# TIAL1, TIA1 cytotoxic granule associated RNA binding protein like 1 in Sus scrofa [F2Z5F9]

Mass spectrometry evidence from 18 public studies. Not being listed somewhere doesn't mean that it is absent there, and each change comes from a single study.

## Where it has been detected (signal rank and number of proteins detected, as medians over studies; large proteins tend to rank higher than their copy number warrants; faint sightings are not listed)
* granulosa cells	#780 of 4300 (1 study)
* pituitary gland	#1100 of 6400 (1 study)
* peripheral blood mononuclear cells	#840 of 2800 (1 study)
* proximal colon	#1000 of 3500 (1 study)
* pancreatic ductal organoids	#1600 of 8300 (1 study)
* pancreas	#1400 of 6500 (2 studies, 1000 to 1900)
* duodenum	#1200 of 3500 (1 study)
* stomach pylorus	#1200 of 3000 (1 study)
* IPEC-J2 cells	#1100 of 2000 (1 study)
* ileum	#1400 of 3300 (1 study)
* jejunum	#1400 of 3500 (1 study)
* IPEC-J2 cells (Sus scrofa with Salmonella enterica)	#1100 of 2100 (1 study)
* liver	#2000 of 5600 (1 study)
* lung	#1800 of 4600 (1 study)
* airway leukocytes	#1400 of 2400 (1 study)
* skeletal muscle	#1500 of 3000 (1 study)
* longissimus dorsi muscle	#2000 of 5100 (1 study)
* right ventricle	#2100 of 5000 (1 study)
* lung	#1500 of 2400 (1 study)
* lung lower lobe	#1800 of 3200 (1 study)
* anterior pituitary cells	#2600 of 6400 (1 study)
* right atrium	#2400 of 5200 (1 study)
* left atrium	#2400 of 5200 (1 study)
* stomach fundus	#1600 of 2400 (1 study)
* lung upper lobe	#1900 of 2900 (1 study)
* left ventricle	#2500 of 5000 (1 study)
* cerebral cortex	#2800 of 4600 (1 study)
* endometrium	#3200 of 5100 (1 study)
* caudate nucleus	#3500 of 5100 (1 study)